**Polar metabolites in LPS-primed mouse peritoneal macrophages, positive-ion UHPLC-MS**

Peritoneal macrophages from mice were primed with the bacterial cell-wall component LPS, which triggers an inflammatory program. They served as the unexposed controls in a study of macrophages that engulf apoptotic cells (efferocytosis). The cells were sorted, pelleted dry and extracted with cold methanol, acetonitrile and water, and the extracts were measured by liquid chromatography–mass spectrometry in positive-ion mode.

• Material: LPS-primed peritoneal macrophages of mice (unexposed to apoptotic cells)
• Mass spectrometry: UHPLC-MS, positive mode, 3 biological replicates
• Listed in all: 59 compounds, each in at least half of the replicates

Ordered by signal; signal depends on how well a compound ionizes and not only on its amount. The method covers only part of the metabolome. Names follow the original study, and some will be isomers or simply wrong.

rank,molecule,seen in
1,Choline,3/3
2,Spermidine,3/3
3,Creatine,3/3
4,Glutathione,3/3
5,Proline,3/3
6,Valine,3/3
7,Putrescine,3/3
8,Acetylcholine,3/3
9,Citrulline,3/3
10,Glutamic acid,3/3
11,Glutamine,3/3
12,Nicotinamide,3/3
13,Taurine,3/3
14,CAR 4:0;OH,3/3
15,Leucine,3/3
16,Spermine,3/3
17,Carnitine,3/3
18,5-Oxoproline,3/3
19,Glycine,3/3
20,Adenosine,3/3
21,Cysteine,3/3
22,trans-4-Hydroxyproline,3/3
23,Creatinine,3/3
24,Phosphocreatine,3/3
25,AMP,3/3
26,Aspartic acid,3/3
27,Picolinic acid,3/3
28,CAR 3:0,3/3
29,Glucosamine,3/3
30,NAD+,3/3
31,Hypoxanthine,3/3
32,Arginine,3/3
33,Threonine,3/3
34,Adenine,3/3
35,Ornithine,3/3
36,Tyrosine,3/3
37,Methionine,3/3
38,Pantothenol,3/3
39,Lysine,3/3
40,Cytosine,3/3
41,4-Acetamidobutanoic acid,3/3
42,S-Adenosylmethionine,3/3
43,Phenylalanine,3/3
44,Uracil,3/3
45,Thymine,3/3
46,"5,6-Dihydrothymine",3/3
47,Asparagine,3/3
48,N-Acetylornithine,3/3
49,gamma-Glutamylcysteine,3/3
50,Cysteinylglycine,3/3
51,Cytidine,3/3
52,Tryptophan,3/3
53,Serine,2/3
54,dAMP,3/3
55,Inosine,3/3
56,gamma-Glutamyl-gamma-aminobutyric acid,3/3
57,IMP,3/3
58,Guanine,3/3
59,Glutathione disulfide,3/3

Choline and the polyamine spermidine lead the list, and putrescine and spermine are also detected, along with ornithine and arginine, from which polyamines are made. Creatine, glutathione and several amino acids are also prominent, as expected for the polar contents of a cultured cell.